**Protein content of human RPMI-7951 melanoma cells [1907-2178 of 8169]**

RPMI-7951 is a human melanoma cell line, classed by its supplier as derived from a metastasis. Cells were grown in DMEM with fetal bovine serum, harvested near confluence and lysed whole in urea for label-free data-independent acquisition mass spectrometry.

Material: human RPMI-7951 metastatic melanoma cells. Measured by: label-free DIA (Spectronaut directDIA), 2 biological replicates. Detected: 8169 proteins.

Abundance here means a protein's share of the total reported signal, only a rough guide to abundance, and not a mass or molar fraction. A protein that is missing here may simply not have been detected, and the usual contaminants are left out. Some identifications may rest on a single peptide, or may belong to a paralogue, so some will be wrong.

| rank | gene | protein name | amount (ppm) | found in |
| --- | --- | --- | --- | --- |
| 1907 | CAP2 | Adenylyl cyclase-associated protein 2 | 79 | 2/2 |
| 1908 | SEC23B | Protein transport protein Sec23B | 79 | 2/2 |
| 1909 | SERPINB8 | Serpin B8 | 79 | 2/2 |
| 1910 | MCTS1 | Malignant T-cell-amplified sequence 1 | 79 | 2/2 |
| 1911 | KLC4 | Kinesin light chain 4 | 79 | 2/2 |
| 1912 | CHLSN | Protein cholesin | 79 | 2/2 |
| 1913 | APPL1 | DCC-interacting protein 13-alpha | 79 | 2/2 |
| 1914 | FTO | Alpha-ketoglutarate-dependent dioxygenase FTO | 79 | 2/2 |
| 1915 | MPRIP | Myosin phosphatase Rho-interacting protein | 79 | 2/2 |
| 1916 | RAD23A | UV excision repair protein RAD23 homolog A | 79 | 2/2 |
| 1917 | DHRS4 | Dehydrogenase/reductase SDR family member 4 | 79 | 2/2 |
| 1918 | MRPS18B | Small ribosomal subunit protein mS40 | 79 | 2/2 |
| 1919 | EDC4 | Enhancer of mRNA-decapping protein 4 | 79 | 2/2 |
| 1920 | AK5 | Adenylate kinase isoenzyme 5 | 79 | 2/2 |
| 1921 | RAC2 | Ras-related C3 botulinum toxin substrate 2 | 79 | 2/2 |
| 1922 | FMNL2 | Formin-like protein 2 | 78 | 2/2 |
| 1923 | DDAH2 | Putative hydrolase DDAH2 | 78 | 2/2 |
| 1924 | MAD2L1 | Mitotic spindle assembly checkpoint protein MAD2A | 78 | 2/2 |
| 1925 | POLR2H | DNA-directed RNA polymerases I, II, and III subunit RPABC3 | 78 | 2/2 |
| 1926 | SPATS2L | SPATS2-like protein | 78 | 2/2 |
| 1927 | MRPS5 | Small ribosomal subunit protein uS5m | 78 | 2/2 |
| 1928 | DCUN1D1 | DCN1-like protein 1 | 78 | 2/2 |
| 1929 | SLC35B3 | Adenosine 3'-phospho 5'-phosphosulfate transporter 2 | 78 | 2/2 |
| 1930 | TGOLN2 | Trans-Golgi network integral membrane protein 2 | 78 | 2/2 |
| 1931 | LSM5 | U6 snRNA-associated Sm-like protein LSm5 | 78 | 2/2 |
| 1932 | S100A16 | Protein S100-A16 | 78 | 2/2 |
| 1933 | IDI1 | Isopentenyl-diphosphate Delta-isomerase 1 | 78 | 2/2 |
| 1934 | NUDCD3 | NudC domain-containing protein 3 | 78 | 2/2 |
| 1935 | BUD31 | Protein BUD31 homolog | 78 | 2/2 |
| 1936 | MOB4 | MOB-like protein phocein | 78 | 2/2 |
| 1937 | EML2 | Echinoderm microtubule-associated protein-like 2 | 78 | 2/2 |
| 1938 | TIMM9 | Mitochondrial import inner membrane translocase subunit Tim9 | 78 | 2/2 |
| 1939 | PCYOX1 | Prenylcysteine oxidase 1 | 78 | 2/2 |
| 1940 | EMC2 | ER membrane protein complex subunit 2 | 78 | 2/2 |
| 1941 | ERLIN2 | Erlin-2 | 77 | 2/2 |
| 1942 | GADD45GIP1 | Large ribosomal subunit protein mL64 | 77 | 2/2 |
| 1943 | TRIP12 | E3 ubiquitin-protein ligase TRIP12 | 77 | 2/2 |
| 1944 | GSTK1 | Glutathione S-transferase kappa 1 | 77 | 2/2 |
| 1945 | PLD3 | 5'-3' exonuclease PLD3 | 77 | 2/2 |
| 1946 | DDX47 | Probable ATP-dependent RNA helicase DDX47 | 77 | 2/2 |
| 1947 | PES1 | Pescadillo homolog | 77 | 2/2 |
| 1948 | BCL7C | B-cell CLL/lymphoma 7 protein family member C | 77 | 2/2 |
| 1949 | SNAP23 | Synaptosomal-associated protein 23 | 77 | 2/2 |
| 1950 | SCRN1 | Secernin-1 | 77 | 2/2 |
| 1951 | AKT1S1 | Proline-rich AKT1 substrate 1 | 77 | 2/2 |
| 1952 | ATP5F1E/ATP5F1EP2 | ATP synthase F(1) complex subunit epsilon, mitochondrial | 77 | 2/2 |
| 1953 | SDF4 | 45 kDa calcium-binding protein | 77 | 2/2 |
| 1954 | DNAJC7 | DnaJ homolog subfamily C member 7 | 76 | 2/2 |
| 1955 | NRDC | Nardilysin | 76 | 2/2 |
| 1956 | PNPO | Pyridoxine-5'-phosphate oxidase | 76 | 2/2 |
| 1957 | PSMB11 | Proteasome subunit beta type-11 | 76 | 2/2 |
| 1958 | ABCF1 | ATP-binding cassette sub-family F member 1 | 76 | 2/2 |
| 1959 | NOL9 | Polynucleotide 5'-hydroxyl-kinase NOL9 | 76 | 2/2 |
| 1960 | GHITM | Growth hormone-inducible transmembrane protein | 76 | 2/2 |
| 1961 | GIGYF2 | GRB10-interacting GYF protein 2 | 76 | 2/2 |
| 1962 | TYRP1 | 5,6-dihydroxyindole-2-carboxylic acid oxidase | 76 | 1/2 |
| 1963 | RRP1 | Ribosomal RNA processing protein 1 homolog A | 76 | 2/2 |
| 1964 | ATL3 | Atlastin-3 | 76 | 2/2 |
| 1965 | TMED7 | Transmembrane emp24 domain-containing protein 7 | 76 | 2/2 |
| 1966 | BRIP1 | Fanconi anemia group J protein | 76 | 2/2 |
| 1967 | SPRYD4 | SPRY domain-containing protein 4 | 76 | 2/2 |
| 1968 | AFG3L2 | Mitochondrial inner membrane m-AAA protease component AFG3L2 | 76 | 2/2 |
| 1969 | CSTF3 | Cleavage stimulation factor subunit 3 | 76 | 2/2 |
| 1970 | CCDC47 | PAT complex subunit CCDC47 | 76 | 2/2 |
| 1971 | SMARCA5 | SWI/SNF-related matrix-associated actin-dependent regulator of chromatin subfamily A member 5 | 76 | 2/2 |
| 1972 | WASF2 | Actin-binding protein WASF2 | 76 | 2/2 |
| 1973 | MYLK | Myosin light chain kinase, smooth muscle | 76 | 2/2 |
| 1974 | TXLNA | Alpha-taxilin | 76 | 2/2 |
| 1975 | GNPDA1 | Glucosamine-6-phosphate deaminase 1 | 76 | 2/2 |
| 1976 | CD58 | Lymphocyte function-associated antigen 3 | 76 | 2/2 |
| 1977 | AP3D1 | AP-3 complex subunit delta-1 | 76 | 2/2 |
| 1978 | TAP1 | Antigen peptide transporter 1 | 75 | 2/2 |
| 1979 | IPO9 | Importin-9 | 75 | 2/2 |
| 1980 | OAS3 | 2'-5'-oligoadenylate synthase 3 | 75 | 2/2 |
| 1981 | TMED4 | Transmembrane emp24 domain-containing protein 4 | 75 | 2/2 |
| 1982 | CCDC50 | Coiled-coil domain-containing protein 50 | 75 | 2/2 |
| 1983 | PPFIBP1 | Liprin-beta-1 | 75 | 2/2 |
| 1984 | PPP1R8 | Nuclear inhibitor of protein phosphatase 1 | 75 | 2/2 |
| 1985 | MOB1B/MOB1A | MOB kinase activator 1B | 75 | 2/2 |
| 1986 | QRICH1 | Transcriptional regulator QRICH1 | 75 | 2/2 |
| 1987 | MRPL39 | Large ribosomal subunit protein mL39 | 75 | 2/2 |
| 1988 | NDUFA12 | NADH dehydrogenase [ubiquinone] 1 alpha subcomplex subunit 12 | 75 | 2/2 |
| 1989 | BID | BH3-interacting domain death agonist | 75 | 2/2 |
| 1990 | EIF4A2 | Eukaryotic initiation factor 4A-II | 75 | 2/2 |
| 1991 | GIPC1 | PDZ domain-containing protein GIPC1 | 75 | 2/2 |
| 1992 | PRPS2 | Ribose-phosphate pyrophosphokinase 2 | 75 | 2/2 |
| 1993 | PDHX | Pyruvate dehydrogenase protein X component, mitochondrial | 75 | 2/2 |
| 1994 | KPNA4 | Importin subunit alpha-3 | 75 | 2/2 |
| 1995 | CPSF1 | Cleavage and polyadenylation specificity factor subunit 1 | 75 | 2/2 |
| 1996 | UBR4 | E3 ubiquitin-protein ligase UBR4 | 75 | 2/2 |
| 1997 | TRIOBP | TRIO and F-actin-binding protein | 75 | 2/2 |
| 1998 | NVL | Nuclear valosin-containing protein-like | 75 | 2/2 |
| 1999 | SLC25A22 | Mitochondrial glutamate carrier 1 | 75 | 2/2 |
| 2000 | RRP12 | RRP12-like protein | 75 | 2/2 |
| 2001 | ULK1 | Serine/threonine-protein kinase ULK1 | 74 | 2/2 |
| 2002 | PROCR | Endothelial protein C receptor | 74 | 2/2 |
| 2003 | SCAMP4 | Secretory carrier-associated membrane protein 4 | 74 | 2/2 |
| 2004 | IMPDH1 | Inosine-5'-monophosphate dehydrogenase 1 | 74 | 2/2 |
| 2005 | EIF2B4 | Translation initiation factor eIF2B subunit delta | 74 | 2/2 |
| 2006 | RIC8A | Chaperone Ric-8A | 74 | 2/2 |
| 2007 | UBLCP1 | Ubiquitin-like domain-containing CTD phosphatase 1 | 74 | 2/2 |
| 2008 | DNAJA1 | DnaJ homolog subfamily A member 1 | 74 | 2/2 |
| 2009 | EIF4E2 | Eukaryotic translation initiation factor 4E type 2 | 74 | 2/2 |
| 2010 | OGA | Protein O-GlcNAcase | 74 | 2/2 |
| 2011 | MAK16 | Protein MAK16 homolog | 74 | 2/2 |
| 2012 | MMP14 | Matrix metalloproteinase-14 | 74 | 2/2 |
| 2013 | EPS15L1 | Epidermal growth factor receptor substrate 15-like 1 | 74 | 2/2 |
| 2014 | ATP6V0D1 | V-type proton ATPase subunit d 1 | 74 | 2/2 |
| 2015 | MT-ND3 | NADH-ubiquinone oxidoreductase chain 3 | 74 | 2/2 |
| 2016 | MRPL21 | Large ribosomal subunit protein bL21m | 74 | 2/2 |
| 2017 | TOMM5 | Mitochondrial import receptor subunit TOM5 homolog | 74 | 2/2 |
| 2018 | PTGFRN | Prostaglandin F2 receptor negative regulator | 73 | 2/2 |
| 2019 | MRPL24 | Large ribosomal subunit protein uL24m | 73 | 2/2 |
| 2020 | BRIX1 | Ribosome biogenesis protein BRX1 homolog | 73 | 2/2 |
| 2021 | CEBPZ | CCAAT/enhancer-binding protein zeta | 73 | 2/2 |
| 2022 | PCYT2 | Ethanolamine-phosphate cytidylyltransferase | 73 | 2/2 |
| 2023 | YIPF4 | Protein YIPF4 | 73 | 2/2 |
| 2024 | GNG5 | Guanine nucleotide-binding protein G(I)/G(S)/G(O) subunit gamma-5 | 73 | 2/2 |
| 2025 | SYNJ2BP | Synaptojanin-2-binding protein | 73 | 2/2 |
| 2026 | MRPL18 | Large ribosomal subunit protein uL18m | 73 | 2/2 |
| 2027 | RBM22 | Pre-mRNA-splicing factor RBM22 | 73 | 2/2 |
| 2028 | IKBKB | Inhibitor of nuclear factor kappa-B kinase subunit beta | 73 | 2/2 |
| 2029 | MRPL19 | Large ribosomal subunit protein bL19m | 73 | 2/2 |
| 2030 | LARP7 | La-related protein 7 | 73 | 2/2 |
| 2031 | HTATIP2 | Protein HTATIP2 | 73 | 2/2 |
| 2032 | SF3B5 | Splicing factor 3B subunit 5 | 73 | 2/2 |
| 2033 | BYSL | Bystin | 73 | 2/2 |
| 2034 | GATAD2A | Transcriptional repressor p66-alpha | 72 | 2/2 |
| 2035 | ARL8B | ADP-ribosylation factor-like protein 8B | 72 | 2/2 |
| 2036 | SAP30BP | SAP30-binding protein | 72 | 2/2 |
| 2037 | ZCCHC8 | Zinc finger CCHC domain-containing protein 8 | 72 | 2/2 |
| 2038 | ADD3 | Gamma-adducin | 72 | 2/2 |
| 2039 | PMVK | Phosphomevalonate kinase | 72 | 2/2 |
| 2040 | CPPED1 | Serine/threonine-protein phosphatase CPPED1 | 72 | 2/2 |
| 2041 | NUP85 | Nuclear pore complex protein Nup85 | 72 | 2/2 |
| 2042 | MYCBP | c-Myc-binding protein | 72 | 2/2 |
| 2043 | GET4 | Golgi to ER traffic protein 4 homolog | 72 | 2/2 |
| 2044 | NAA50 | N-alpha-acetyltransferase 50 | 72 | 2/2 |
| 2045 | FAHD1 | Oxaloacetate tautomerase FAHD1, mitochondrial | 72 | 2/2 |
| 2046 | COL1A2 | Collagen alpha-2(I) chain | 72 | 2/2 |
| 2047 | TMEM214 | Transmembrane protein 214 | 72 | 2/2 |
| 2048 | ATP6V1H | V-type proton ATPase subunit H | 72 | 2/2 |
| 2049 | RNF123 | E3 ubiquitin-protein ligase RNF123 | 72 | 2/2 |
| 2050 | FHL1 | Four and a half LIM domains protein 1 | 72 | 2/2 |
| 2051 | POLE3 | DNA polymerase epsilon subunit 3 | 72 | 2/2 |
| 2052 | SMARCB1 | SWI/SNF-related matrix-associated actin-dependent regulator of chromatin subfamily B member 1 | 72 | 2/2 |
| 2053 | LMCD1 | LIM and cysteine-rich domains protein 1 | 72 | 2/2 |
| 2054 | DPF2 | Zinc finger protein ubi-d4 | 72 | 2/2 |
| 2055 | VWA3B | von Willebrand factor A domain-containing protein 3B | 72 | 2/2 |
| 2056 | IKBIP | Inhibitor of nuclear factor kappa-B kinase-interacting protein | 72 | 2/2 |
| 2057 | DDX56 | Probable ATP-dependent RNA helicase DDX56 | 72 | 2/2 |
| 2058 | MRPL46 | Large ribosomal subunit protein mL46 | 72 | 2/2 |
| 2059 | RAP1GDS1 | Rap1 GTPase-GDP dissociation stimulator 1 | 72 | 2/2 |
| 2060 | MACF1 | Microtubule-actin cross-linking factor 1, isoforms 1/2/3/4/5 | 71 | 2/2 |
| 2061 | SMARCA4 | SWI/SNF-related matrix-associated actin-dependent regulator of chromatin subfamily A member 4 | 71 | 2/2 |
| 2062 | PPFIBP2 | Liprin-beta-2 | 71 | 2/2 |
| 2063 | MRPL37 | Large ribosomal subunit protein mL37 | 71 | 2/2 |
| 2064 | GYS1 | Glycogen [starch] synthase, muscle | 71 | 2/2 |
| 2065 | CPSF2 | Cleavage and polyadenylation specificity factor subunit 2 | 71 | 2/2 |
| 2066 | RAB23 | Ras-related protein Rab-23 | 71 | 2/2 |
| 2067 | DHX16 | Pre-mRNA-splicing factor ATP-dependent RNA helicase DHX16 | 71 | 2/2 |
| 2068 | ABCD3 | ATP-binding cassette sub-family D member 3 | 71 | 2/2 |
| 2069 | DNAJC13 | DnaJ homolog subfamily C member 13 | 71 | 2/2 |
| 2070 | SIN3A | Paired amphipathic helix protein Sin3a | 71 | 2/2 |
| 2071 | VPS28 | Vacuolar protein sorting-associated protein 28 homolog | 71 | 2/2 |
| 2072 | SARS2 | Serine--tRNA ligase, mitochondrial | 71 | 2/2 |
| 2073 | QSOX1 | Sulfhydryl oxidase 1 | 71 | 2/2 |
| 2074 | JMJD6 | Bifunctional arginine demethylase and lysyl-hydroxylase JMJD6 | 71 | 2/2 |
| 2075 | PTPN23 | Tyrosine-protein phosphatase non-receptor type 23 | 71 | 2/2 |
| 2076 | NIFK | MKI67 FHA domain-interacting nucleolar phosphoprotein | 71 | 2/2 |
| 2077 | STX12 | Syntaxin-12 | 71 | 2/2 |
| 2078 | WDR43 | WD repeat-containing protein 43 | 71 | 2/2 |
| 2079 | ATP1B1 | Sodium/potassium-transporting ATPase subunit beta-1 | 71 | 2/2 |
| 2080 | MRPL45 | Large ribosomal subunit protein mL45 | 70 | 2/2 |
| 2081 | EHHADH | Peroxisomal bifunctional enzyme | 70 | 2/2 |
| 2082 | AURKAIP1 | Small ribosomal subunit protein mS38 | 70 | 2/2 |
| 2083 | ADAM10 | Disintegrin and metalloproteinase domain-containing protein 10 | 70 | 2/2 |
| 2084 | NUDT1 | Oxidized purine nucleoside triphosphate hydrolase | 70 | 2/2 |
| 2085 | ZC3HC1 | Zinc finger C3HC-type protein 1 | 70 | 2/2 |
| 2086 | ITGB5 | Integrin beta-5 | 70 | 2/2 |
| 2087 | RPF2 | Ribosome production factor 2 homolog | 70 | 2/2 |
| 2088 | DIS3 | Exosome complex exonuclease RRP44 | 70 | 2/2 |
| 2089 | SMNDC1 | Survival of motor neuron-related-splicing factor 30 | 70 | 2/2 |
| 2090 | STAM | Signal transducing adapter molecule 1 | 70 | 2/2 |
| 2091 | MRPS26 | Small ribosomal subunit protein mS26 | 70 | 2/2 |
| 2092 | COX20 | Cytochrome c oxidase assembly protein COX20, mitochondrial | 70 | 2/2 |
| 2093 | NECAP2 | Adaptin ear-binding coat-associated protein 2 | 70 | 2/2 |
| 2094 | ALDH4A1 | Delta-1-pyrroline-5-carboxylate dehydrogenase, mitochondrial | 70 | 2/2 |
| 2095 | CPSF4 | Cleavage and polyadenylation specificity factor subunit 4 | 70 | 2/2 |
| 2096 | TOLLIP | Toll-interacting protein | 70 | 2/2 |
| 2097 | TAP2 | Antigen peptide transporter 2 | 70 | 2/2 |
| 2098 | PMM2 | Phosphomannomutase 2 | 70 | 2/2 |
| 2099 | ATP2B4 | Plasma membrane calcium-transporting ATPase 4 | 70 | 2/2 |
| 2100 | RELA | Transcription factor p65 | 70 | 2/2 |
| 2101 | HEBP1 | Heme-binding protein 1 | 70 | 2/2 |
| 2102 | TRMT61A | tRNA (adenine(58)-N(1))-methyltransferase catalytic subunit TRMT61A | 70 | 2/2 |
| 2103 | EPN1 | Epsin-1 | 69 | 2/2 |
| 2104 | PTPN9 | Tyrosine-protein phosphatase non-receptor type 9 | 69 | 2/2 |
| 2105 | CWC27 | Spliceosome-associated protein CWC27 homolog | 69 | 2/2 |
| 2106 | EXOSC1 | Exosome complex component CSL4 | 69 | 2/2 |
| 2107 | AQR | RNA helicase aquarius | 69 | 2/2 |
| 2108 | EIF2B2 | Translation initiation factor eIF2B subunit beta | 69 | 2/2 |
| 2109 | AHCYL1 | S-adenosylhomocysteine hydrolase-like protein 1 | 69 | 2/2 |
| 2110 | ATXN2L | Ataxin-2-like protein | 69 | 2/2 |
| 2111 | CPSF3 | Cleavage and polyadenylation specificity factor subunit 3 | 69 | 2/2 |
| 2112 | VKORC1L1 | Vitamin K epoxide reductase complex subunit 1-like protein 1 | 69 | 2/2 |
| 2113 | MSH2 | DNA mismatch repair protein Msh2 | 69 | 2/2 |
| 2114 | ABI1 | Abl interactor 1 | 69 | 2/2 |
| 2115 | HDGFL3 | Hepatoma-derived growth factor-related protein 3 | 69 | 2/2 |
| 2116 | LYAR | Cell growth-regulating nucleolar protein | 69 | 2/2 |
| 2117 | RPE | Ribulose-phosphate 3-epimerase | 69 | 2/2 |
| 2118 | UCHL3 | Ubiquitin carboxyl-terminal hydrolase isozyme L3 | 69 | 2/2 |
| 2119 | STAG2 | Cohesin subunit SA-2 | 69 | 2/2 |
| 2120 | KDELR2 | ER lumen protein-retaining receptor 2 | 69 | 2/2 |
| 2121 | TAGLN | Transgelin | 69 | 2/2 |
| 2122 | ZNF638 | Zinc finger protein 638 | 69 | 2/2 |
| 2123 | ARL6IP1 | ADP-ribosylation factor-like protein 6-interacting protein 1 | 69 | 2/2 |
| 2124 | DNAJA3 | DnaJ homolog subfamily A member 3, mitochondrial | 69 | 2/2 |
| 2125 | TRAPPC3 | Trafficking protein particle complex subunit 3 | 69 | 2/2 |
| 2126 | SDF2L1 | Stromal cell-derived factor 2-like protein 1 | 69 | 2/2 |
| 2127 | CUX1 | Homeobox protein cut-like 1 | 69 | 2/2 |
| 2128 | ACTA2 | Actin, aortic smooth muscle | 68 | 2/2 |
| 2129 | CASP3 | Caspase-3 | 68 | 2/2 |
| 2130 | PLAA | Phospholipase A-2-activating protein | 68 | 2/2 |
| 2131 | MRPL47 | Large ribosomal subunit protein uL29m | 68 | 2/2 |
| 2132 | UBFD1 | Ubiquitin domain-containing protein UBFD1 | 68 | 2/2 |
| 2133 | XPO5 | Exportin-5 | 68 | 2/2 |
| 2134 | LAMTOR3 | Ragulator complex protein LAMTOR3 | 68 | 2/2 |
| 2135 | EIF2B3 | Translation initiation factor eIF2B subunit gamma | 68 | 2/2 |
| 2136 | CISD2 | CDGSH iron-sulfur domain-containing protein 2 | 68 | 2/2 |
| 2137 | WDR5 | WD repeat-containing protein 5 | 68 | 2/2 |
| 2138 | CIAO1 | Probable cytosolic iron-sulfur protein assembly protein CIAO1 | 68 | 2/2 |
| 2139 | MPST | 3-mercaptopyruvate sulfurtransferase | 68 | 2/2 |
| 2140 | MPC2 | Mitochondrial pyruvate carrier 2 | 68 | 2/2 |
| 2141 | NUP50 | Nuclear pore complex protein Nup50 | 68 | 2/2 |
| 2142 | STXBP3 | Syntaxin-binding protein 3 | 68 | 2/2 |
| 2143 | PDLIM1 | PDZ and LIM domain protein 1 | 68 | 2/2 |
| 2144 | TGFB1I1 | Transforming growth factor beta-1-induced transcript 1 protein | 68 | 2/2 |
| 2145 | GTF2F2 | General transcription factor IIF subunit 2 | 68 | 2/2 |
| 2146 | SLFN5 | Schlafen family member 5 | 68 | 2/2 |
| 2147 | GOLGA4 | Golgin subfamily A member 4 | 68 | 2/2 |
| 2148 | COA6 | Cytochrome c oxidase assembly factor 6 homolog | 68 | 2/2 |
| 2149 | CD82 | CD82 antigen | 68 | 2/2 |
| 2150 | METAP1 | Methionine aminopeptidase 1 | 67 | 2/2 |
| 2151 | NXF1 | Nuclear RNA export factor 1 | 67 | 2/2 |
| 2152 | MAP4K4 | Mitogen-activated protein kinase kinase kinase kinase 4 | 67 | 2/2 |
| 2153 | LAS1L | Ribosomal biogenesis protein LAS1L | 67 | 2/2 |
| 2154 | UTP20 | Small subunit processome component 20 homolog | 67 | 2/2 |
| 2155 | CCNK | Cyclin-K | 67 | 2/2 |
| 2156 | HEBP2 | Heme-binding protein 2 | 67 | 2/2 |
| 2157 | ZC3H14 | Zinc finger CCCH domain-containing protein 14 | 67 | 2/2 |
| 2158 | BAG3 | BAG family molecular chaperone regulator 3 | 67 | 2/2 |
| 2159 | MRPS28 | Small ribosomal subunit protein bS1m | 67 | 2/2 |
| 2160 | MT-ATP8 | ATP synthase F(0) complex subunit 8 | 67 | 2/2 |
| 2161 | SPR | Sepiapterin reductase | 67 | 2/2 |
| 2162 | EXOSC9 | Exosome complex component RRP45 | 67 | 2/2 |
| 2163 | TUBA8 | Tubulin alpha-8 chain | 67 | 2/2 |
| 2164 | YKT6 | Synaptobrevin homolog YKT6 | 67 | 2/2 |
| 2165 | CUL1 | Cullin-1 | 67 | 2/2 |
| 2166 | STK10 | Serine/threonine-protein kinase 10 | 67 | 2/2 |
| 2167 | RAB32 | Ras-related protein Rab-32 | 67 | 2/2 |
| 2168 | NDRG3 | Protein NDRG3 | 67 | 2/2 |
| 2169 | SMAD3 | Mothers against decapentaplegic homolog 3 | 67 | 2/2 |
| 2170 | IRGQ | Immunity-related GTPase family Q protein | 66 | 2/2 |
| 2171 | DPP7 | Dipeptidyl peptidase 2 | 66 | 2/2 |
| 2172 | ADD1 | Alpha-adducin | 66 | 2/2 |
| 2173 | GMFG | Glia maturation factor gamma | 66 | 2/2 |
| 2174 | PUS1 | Pseudouridylate synthase 1 homolog | 66 | 2/2 |
| 2175 | PON2 | Serum paraoxonase/arylesterase 2 | 66 | 2/2 |
| 2176 | TUBA1C | Tubulin alpha-1C chain | 66 | 2/2 |
| 2177 | MCCC2 | Methylcrotonoyl-CoA carboxylase beta chain, mitochondrial | 66 | 2/2 |
| 2178 | POFUT2 | GDP-fucose protein O-fucosyltransferase 2 | 66 | 2/2 |